Drosophila melanogaster LanB2 – Laminin subunit gamma-1

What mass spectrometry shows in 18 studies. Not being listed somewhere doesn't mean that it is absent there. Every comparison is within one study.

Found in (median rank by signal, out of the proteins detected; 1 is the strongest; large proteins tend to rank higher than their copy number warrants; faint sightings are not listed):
female reproductive tract  #47 of 1700 (1 study)
male accessory gland  #140 of 1500 (1 study)
testis  #360 of 5700 (1 study)
trachea  #150 of 700 (1 study)
whole body  #350 of 3100 (3 studies, 170 to 860)
head  #570 of 4600 (4 studies, 190 to 820)
flight muscle  #410 of 2200 (1 study)
prepupa  #810 of 6900 (1 study)
midgut  #570 of 2400 (1 study)
larva  #1000 of 5100 (2 studies, 850 to 1200)
S2 cells  #920 of 1400 (1 study)

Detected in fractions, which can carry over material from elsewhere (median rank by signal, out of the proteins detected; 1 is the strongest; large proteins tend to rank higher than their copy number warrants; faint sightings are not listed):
S2 cells, lipid droplets  #690 of 4100 (1 study)
brain, mitochondria  #500 of 2000 (1 study)

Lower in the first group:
heterozygous dilp1 mutation vs mtDNA mutator alone, in whole third instar Drosophila melanogaster larvae: 1.5× (n=4)

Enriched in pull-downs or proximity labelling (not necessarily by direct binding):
Golgi Mgat2-TurboID vs lacZ without TurboID, in NeutrAvidin pull-downs of biotinylated proteins from fat body of non-ablated Drosophila melanogaster larvae, sampled at the 6 h time point: 12× (n=3)
Golgi Mgat2-TurboID vs cytosolic V5-TurboID, in biotinylated proteins pulled down from larval hemolymph of Drosophila melanogaster expressing a biotin ligase in the fat body: quantified only in Golgi Mgat2-TurboID (n=3)
ER BirA*G3-ER vs lacZ control without TurboID, in biotinylated proteins pulled down from larval hemolymph of Drosophila melanogaster expressing a biotin ligase in the fat body: quantified only in ER BirA*G3 (n=3)

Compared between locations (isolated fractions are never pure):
jump muscle vs flight muscle, in Drosophila melanogaster: 1.7× higher (n=2)